## Oryza sativa Os05g0563550 (Os05g0563550 protein)

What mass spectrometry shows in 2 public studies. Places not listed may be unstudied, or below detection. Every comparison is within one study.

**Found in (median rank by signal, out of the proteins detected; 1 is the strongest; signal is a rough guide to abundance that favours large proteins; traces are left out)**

* shoot (Oryza sativa with Rhizoctonia solani): rank 1500 of 4300 (1 study)
* seedling: rank 1700 of 4200 (1 study)
* shoot: rank 1700 of 4300 (1 study)

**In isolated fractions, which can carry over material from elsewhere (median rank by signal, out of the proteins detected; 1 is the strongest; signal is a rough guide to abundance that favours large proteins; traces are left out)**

* shoot, extracellular vesicles (Oryza sativa with Rhizoctonia solani): rank 76 of 3300 (1 study)
* shoot, extracellular vesicles: rank 140 of 3900 (1 study)